**Haloacid dehalogenase-like hydrolase (HAD) superfamily protein (At5g45170) in Arabidopsis thaliana [AT5G45170]**

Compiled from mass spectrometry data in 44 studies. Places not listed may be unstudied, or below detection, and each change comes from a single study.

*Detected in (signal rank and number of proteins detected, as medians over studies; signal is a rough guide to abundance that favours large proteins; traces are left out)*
  seedling	rank 1200 of 4500 (14 studies, middle half 1000 to 1300)
  leaf	rank 900 of 2300 (14 studies, middle half 590 to 1000)
  whole plant	rank 1300 of 4600 (5 studies, 1100 to 2100)
  seedling (Arabidopsis thaliana with Actinacidiphila cocklensis)	rank 1000 of 2400 (1 study)
  seedling (Arabidopsis thaliana with Actinacidiphila bryophytorum)	rank 1000 of 2400 (1 study)
  leaf epidermis	rank 1400 of 3700 (1 study)
  shoot	rank 1700 of 4800 (4 studies, 1100 to 3000)
  rosette	rank 1600 of 3100 (4 studies, 760 to 2200)
  leaf epidermis (Arabidopsis thaliana with Fusarium graminearum)	rank 2000 of 3600 (1 study)
  seed	rank 4600 of 7800 (1 study)
  root	rank 4400 of 7300 (2 studies, 4300 to 4500)

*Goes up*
  whole seedlings of Arabidopsis thaliana Col-0 grown 3 days in the dark; 24 h white light vs 0 h (etiolated): 2.4× (n=3)
  whole seedlings of Arabidopsis thaliana Col-0 grown 3 days in the dark; 48 h white light vs 0 h (etiolated): 3.3× (n=3)
  whole seedlings of Arabidopsis thaliana Col-0 grown 3 days in the dark; 72 h white light vs 0 h (etiolated): 5.4× (n=3)
  whole seedlings of Arabidopsis thaliana Col-0 grown 3 days in the dark; 96 h white light vs 0 h (etiolated): 5.5× (n=3)

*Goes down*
  leaves of hydroponically grown Arabidopsis thaliana plants carrying dexamethasone-inducible HvCKX2 (DEX:CKX); cold (5 °C, 7 days) at low light vs 20 °C at standard light, both with dexamethasone: 2.6×
  seedlings of Arabidopsis thaliana Col-0; gun1-101 clpc1 double mutant (20 days) vs wild type (11 days): 1.9× (n=3)
  seedlings of Arabidopsis thaliana Col-0; 150 mM NaCl for 2 days vs untreated, in Col-0: 1.6× (n=3)
  seedlings of Arabidopsis thaliana bes1-D mutant; 150 mM NaCl for 2 days vs untreated, in bes1-D: 2.8× (n=3)
  shoots of 14-day-old Arabidopsis thaliana seedlings grown on MS Gelzan plates; proUBQ10::sfGFP-MfnG (OMY-producing) vs wild type: 1.7× (n=3)
  Arabidopsis thaliana plants; carbon starvation vs control with carbon, in atg5 knockout: 2.8× (n=4)

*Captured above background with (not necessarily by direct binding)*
  streptavidin pull-downs of biotinylated proteins from leaves of Arabidopsis thaliana plants; Tic22-TurboID vs no TurboID, Col-0, high light: quantified only in Tic22-TID Col-0 HL (n=3)
  streptavidin pull-downs from Arabidopsis thaliana seedlings expressing RGA-TurboID vs streptavidin pull-downs from Arabidopsis thaliana seedlings expressing GFP-TurboID; RGA-TurboID pull-down vs GFP-TurboID control: 2× (n=3)